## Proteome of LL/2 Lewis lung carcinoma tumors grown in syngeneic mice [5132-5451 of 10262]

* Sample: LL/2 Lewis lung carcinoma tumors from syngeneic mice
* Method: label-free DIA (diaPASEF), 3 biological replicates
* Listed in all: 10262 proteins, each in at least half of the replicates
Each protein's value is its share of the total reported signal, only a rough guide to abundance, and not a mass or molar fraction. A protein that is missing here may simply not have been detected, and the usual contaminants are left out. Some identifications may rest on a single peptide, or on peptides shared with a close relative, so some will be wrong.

Zmat2: 15 ppm; Marchf11: 15 ppm; Bcas3: 15 ppm; Ero1b: 15 ppm; Ltbp1: 15 ppm; Ankrd13a: 15 ppm; Gzmc: 15 ppm; Clk3: 15 ppm; Rbfa: 15 ppm; Gas7: 15 ppm; Tmem179b: 15 ppm; Slc7a6os: 15 ppm; Tnfaip2: 15 ppm; P04945 (Ig kappa chain V-VI region NQ2-6.1): 15 ppm; Slc31a1: 15 ppm; Cox16: 15 ppm.
Dcaf10: 15 ppm; Aim2: 15 ppm; Hipk2: 15 ppm; Sdsl: 15 ppm; Cebpzos: 15 ppm; Bloc1s1: 15 ppm; E2f4: 15 ppm; Ncs1: 15 ppm; Cd40: 15 ppm; Adam15: 15 ppm; Mlf2: 15 ppm; Pcmtd1: 15 ppm; Faim: 15 ppm; Cbll1: 15 ppm; Cmklr1: 15 ppm; Col16a1: 15 ppm.
Add3: 15 ppm; Iba57: 15 ppm; Znf385a: 15 ppm; Ltbp3: 15 ppm; Wwp2: 15 ppm; Ltbp4: 15 ppm; Dhrs4: 15 ppm; Smyd5: 15 ppm; Ppfia2: 15 ppm; Ppp2r2d: 15 ppm; Slc10a7: 15 ppm; Gnptg: 15 ppm; Lage3: 15 ppm; Chmp2b: 15 ppm; Syk: 15 ppm; Mup18/Mup6/Mup11: 15 ppm.
Fads2: 15 ppm; Cdc26: 15 ppm; Mrpl57: 15 ppm; Ltb4r: 15 ppm; Bmp2k: 15 ppm; Pard3: 15 ppm; Adcy3: 15 ppm; Gnao1: 15 ppm; Slc35a1: 15 ppm; Il16: 15 ppm; Lrp1b: 15 ppm; Nfkb2: 15 ppm; Gpat4: 15 ppm; Epn1: 15 ppm; Sc5d: 15 ppm; Meaf6: 15 ppm.
Capn15: 15 ppm; Napsa: 15 ppm; Dnajc25: 15 ppm; Bloc1s4: 15 ppm; Man2c1: 15 ppm; Hmg20a: 15 ppm; Utp14b: 14 ppm; Etv6: 14 ppm; Mrps12: 14 ppm; Exoc5: 14 ppm; Cab39l: 14 ppm; Ostm1: 14 ppm; Pdlim4: 14 ppm; Smg1: 14 ppm; Kif20a: 14 ppm; Tp53rkb: 14 ppm.
H2-T23: 14 ppm; Pmf1: 14 ppm; Tbc1d1: 14 ppm; Tmcc2: 14 ppm; Gp1bb: 14 ppm; Ivns1abp: 14 ppm; Stk39: 14 ppm; Ube2q2: 14 ppm; Traf2: 14 ppm; Fblim1: 14 ppm; Tefm: 14 ppm; Rbm47: 14 ppm; Ubtd2: 14 ppm; Arl6: 14 ppm; Cox15: 14 ppm; Cnot7: 14 ppm.
Minpp1: 14 ppm; Fuca1: 14 ppm; Riok3: 14 ppm; Shtn1: 14 ppm; L3hypdh: 14 ppm; Mnat1: 14 ppm; Hmgb3: 14 ppm; Slc41a3: 14 ppm; Gnptab: 14 ppm; Llgl1: 14 ppm; Sgf29: 14 ppm; Itm2c: 14 ppm; Ccdc97: 14 ppm; Dnajc14: 14 ppm; Dusp22: 14 ppm; Fbxo4: 14 ppm.
Arih2: 14 ppm; Gxylt1: 14 ppm; Wdr81: 14 ppm; C1galt1c1: 14 ppm; Tpx2: 14 ppm; Edc3: 14 ppm; Ckmt2: 14 ppm; Dhrsx: 14 ppm; Zer1: 14 ppm; Focad: 14 ppm; Pip4k2b: 14 ppm; Hps6: 14 ppm; Trim16: 14 ppm; Cd5l: 14 ppm; Ccdc186: 14 ppm; Tmem230: 14 ppm.
Top3b: 14 ppm; Cog8: 14 ppm; Tceanc: 14 ppm; Ift25: 14 ppm; Cyb5r4: 14 ppm; Rrp7a: 14 ppm; Cryl1: 14 ppm; Rai1: 14 ppm; Tmem135: 14 ppm; Mgat4b: 14 ppm; Osbpl5: 14 ppm; Fetub: 14 ppm; Pts: 14 ppm; Celf2: 14 ppm; Polr3c: 14 ppm; Glipr1: 14 ppm.
Rgs19: 14 ppm; Birc5: 14 ppm; Crbn: 14 ppm; Golm1: 14 ppm; Hemk2: 14 ppm; Parp16: 14 ppm; Nudt7: 14 ppm; Ect2: 14 ppm; Rhd: 14 ppm; Raet1a: 14 ppm; Scap: 14 ppm; Ndrg2: 14 ppm; Adgrf5: 14 ppm; Stra6: 14 ppm; Haus4: 14 ppm; Tpcn2: 14 ppm.
Mapre2: 14 ppm; Ahsa2: 14 ppm; Ppp1r12c: 14 ppm; Rhag: 14 ppm; Nde1: 14 ppm; Tma16: 14 ppm; Ythdf2: 14 ppm; Fam89b: 14 ppm; Tmem53: 14 ppm; Sar1a: 14 ppm; Igfbp7: 14 ppm; Ttl: 14 ppm; Kdm5c: 14 ppm; Zwilch: 14 ppm; Zfp91: 14 ppm; Slc39a11: 14 ppm.
Coil: 14 ppm; Tada3: 14 ppm; Rusf1: 14 ppm; Pde2a: 14 ppm; P18528 (Ig heavy chain V region 6.96): 14 ppm; Slc25a16: 14 ppm; Atp1a3: 14 ppm; Xpo6: 14 ppm; Dgcr8: 14 ppm; St3gal4: 14 ppm; Cks2: 14 ppm; Pex10: 14 ppm; Cnot2: 14 ppm; Dnttip2: 14 ppm; Hikeshi: 14 ppm; Xylt2: 14 ppm.
Timp2: 14 ppm; Ovca2: 14 ppm; Aasdhppt: 14 ppm; Vps50: 14 ppm; Capn5: 14 ppm; Tmem68: 14 ppm; Zc3h14: 14 ppm; Polr3f: 14 ppm; Golga4: 14 ppm; Tia1: 14 ppm; Isg20: 14 ppm; Zcchc2: 14 ppm; Slc43a3: 14 ppm; Gga3: 14 ppm; Men1: 14 ppm; Sirt6: 13 ppm.
Tpst2: 13 ppm; Ccs: 13 ppm; Klc2: 13 ppm; Jchain: 13 ppm; Acbd6: 13 ppm; Sfxn5: 13 ppm; Uevld: 13 ppm; Smg9: 13 ppm; DSCC1: 13 ppm; Plin4: 13 ppm; Rpp14: 13 ppm; Arhgap29: 13 ppm; Mtg1: 13 ppm; Cdkn2aipnl: 13 ppm; Ralbp1: 13 ppm; Tmem59: 13 ppm.
Numb: 13 ppm; Eml3: 13 ppm; Lgalsl: 13 ppm; Senp1: 13 ppm; Zbed6: 13 ppm; Rif1: 13 ppm; Ep400: 13 ppm; Clec7a: 13 ppm; Rcor3: 13 ppm; Mis12: 13 ppm; Ep300: 13 ppm; Gtf2ird2: 13 ppm; Ctu2: 13 ppm; Ubxn6: 13 ppm; Taf6: 13 ppm; Mcrip1: 13 ppm.
Znf330: 13 ppm; Telo2: 13 ppm; Ccdc50: 13 ppm; Chchd1: 13 ppm; Cuedc2: 13 ppm; P3h2: 13 ppm; Cryzl2: 13 ppm; Eif4e3: 13 ppm; Pdss2: 13 ppm; Notch3: 13 ppm; Rgl1: 13 ppm; Snip1: 13 ppm; Kif22: 13 ppm; Fbxw11: 13 ppm; Znf706: 13 ppm; Lilrb4a: 13 ppm.
Cnot8: 13 ppm; Pcmtd2: 13 ppm; Ninj1: 13 ppm; Sestd1: 13 ppm; Mrgbp: 13 ppm; Haus3: 13 ppm; Galm: 13 ppm; Usp33: 13 ppm; Abca1: 13 ppm; Rasip1: 13 ppm; Gpt2: 13 ppm; P01644 (Ig kappa chain V-V region HP R16.7): 13 ppm; Gstt3: 13 ppm; Nudt19: 13 ppm; Prune2: 13 ppm; Chd1l: 13 ppm.
Thsd7a: 13 ppm; Creld1: 13 ppm; Osbpl3: 13 ppm; Med24: 13 ppm; Brd8: 13 ppm; Med30: 13 ppm; Islr: 13 ppm; Dnmt3c: 13 ppm; Prr11: 13 ppm; Lamb3: 13 ppm; Rbpms2: 13 ppm; Zyg11b: 13 ppm; B4galt7: 13 ppm; Csrp2: 13 ppm; Il1rl1: 13 ppm; Ripor1: 13 ppm.
Ifi203: 13 ppm; Alg13: 13 ppm; Ndufaf5: 13 ppm; Tsc22d4: 13 ppm; Dsn1: 13 ppm; Arfgap3: 13 ppm; Nav1: 13 ppm; Nmnat1: 13 ppm; Cers4: 13 ppm; Ccpg1: 13 ppm; Scin: 13 ppm; Ca6: 13 ppm; Yipf1: 13 ppm; Pdk4: 13 ppm; Sin3b: 13 ppm; Abcc3: 13 ppm.
Mettl3: 13 ppm; Uros: 13 ppm; Ttk: 13 ppm; Rfwd3: 13 ppm; Tmem147: 13 ppm; Tbcel: 13 ppm; Spc24: 13 ppm; Morf4l1: 13 ppm; Ezh2: 13 ppm; Casp12: 13 ppm; P3h3: 13 ppm; Vipas39: 13 ppm; Ggps1: 13 ppm; Atrn: 13 ppm; Cyb561a3: 13 ppm; Snx30: 13 ppm.